**4-Ethylphenol glucuronide**

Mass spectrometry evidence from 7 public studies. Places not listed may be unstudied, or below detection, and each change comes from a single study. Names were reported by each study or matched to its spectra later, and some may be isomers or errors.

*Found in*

* urine (Homo sapiens): 2 studies
* blood plasma (Mus musculus): 2 studies
* right ventricle (Rattus norvegicus): 2 studies
* blood plasma (Mus musculus with Plasmodium chabaudi): 1 study
* blood plasma (Rattus norvegicus): 1 study

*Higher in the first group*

* EDTA blood plasma of 10-month-old male db/db mice vs EDTA blood plasma of 10-month-old male db/m mice; db/db diabetic vs db/m control, both at daytime (ZT5): 5.4x (n=4)
* urine of healthy omnivorous adult women; 4-day vegetarian diet vs habitual omnivorous diet: 9.9x (n=35)